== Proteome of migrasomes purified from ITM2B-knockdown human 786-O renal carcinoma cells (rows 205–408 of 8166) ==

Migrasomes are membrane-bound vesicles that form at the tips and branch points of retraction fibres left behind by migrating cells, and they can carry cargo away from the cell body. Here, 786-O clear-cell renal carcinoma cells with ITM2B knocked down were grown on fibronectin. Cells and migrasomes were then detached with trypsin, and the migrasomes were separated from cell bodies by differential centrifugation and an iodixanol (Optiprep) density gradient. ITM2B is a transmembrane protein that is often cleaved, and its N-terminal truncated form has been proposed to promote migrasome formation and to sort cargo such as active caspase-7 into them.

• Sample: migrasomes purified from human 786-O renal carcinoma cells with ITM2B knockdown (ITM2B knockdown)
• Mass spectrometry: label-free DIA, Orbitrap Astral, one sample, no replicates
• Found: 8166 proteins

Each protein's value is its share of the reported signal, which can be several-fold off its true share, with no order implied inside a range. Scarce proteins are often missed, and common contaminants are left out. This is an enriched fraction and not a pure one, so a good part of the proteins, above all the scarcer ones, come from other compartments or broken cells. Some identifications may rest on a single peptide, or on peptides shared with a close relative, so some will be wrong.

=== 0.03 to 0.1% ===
ACAT1; ACLY; ADPGK; AGPAT4; AGPS; ALCAM; ANAPC4; ANP32B; ANXA6; ANXA7; APMAP; ARF6; ARPC2; ATP1B3; ATP2B4; ATP5F1C; ATP5F1D; ATP5MG; ATP5PB; ATP5PF; ATP5PO; BAK1; BANF1; BRCC3; CAPNS1.
CAPZA1; CAPZB; CCT3; CCT4; CCT5; CCT6A; CCT8; CD63; CDC42; CDCP1; CKAP4; CNN3; COPB1; COX5A; COX7A2; CRYZ; CS; CSE1L; CSTB; CTSD; CYB5R3; CYC1; CYCS; DBI; DDX21.
DLAT; DMXL2; DNAJA1; DNAJB11; DSTN; DYNLL1; EBP; EEF1B2; EEF1D; EGFR; EIF2A; EIF4A3; EML4; EPHA2; ESD; FABP5; FAF2; FAR1; FIBP; FLNB; FMNL3; GARS1; GDI2; GLUD1; GNB2.
GPI; GRPEL1; H2AZ1/H2AZ2; HADHA; HM13; HNRNPA3; HNRNPD; HPS6; HYOU1; ICAM1; IDH2; IMMT; IMPDH2; ITGAV; JCHAIN; KDELR1; KPNB1; KRT19; LMAN1; LMNA; LYN; MANF; MGST1; MT-ATP6; MVP.
MYDGF; MYO1E; NCAPD2; NCF2; NCL; NIT2; NME2; NONO; NPTN; OCIAD2; OSTC; PARK7; PCBP1; PCIF1; PDF; PLEC; PLOD2; PMPCB; PPIF; PPP2R1A; PRDX5; PRDX6; PSAP; PSMA1; PSMA3.
PSMA5; PSMB1; PSMB3; PSMD2; PSMD9; PSME1; PTGES3; RAB11B; RAB1A; RAB2A; RAB5C; RACGAP1; RAN; RAP1A; RECQL; RHOC; RPL11; RPL15; RPL17; RPL18; RPL21; RPL4; RPL7A; RPN2; RPS10.
RPS15A; RPS16; RPS25; RPS26; RPS3; RPS3A; RPS4X; RPS6; RPSA; RRAS2; RTCB; RTN3; S100A10; S100A11; SEC61B; SEC61G; SEPTIN2; SEPTIN7; SEPTIN8; SET; SFXN1; SH3BGRL3; SHMT2; SOD2; SPAG5.
ST13; STAT1; STIP1; STT3A; SUN2; SYPL1; TCP1; TFRC; TKT; TMED10; TMED9; TOMM40; TOMM5; TOMM7; TRAM1; TRAP1; TSPO; TUBB4B; UBE2D3; UQCRC1; UQCRC2; VCL; VDAC3; XAB2; YBX3.
YWHAB; YWHAG; YWHAQ; ZFAND1.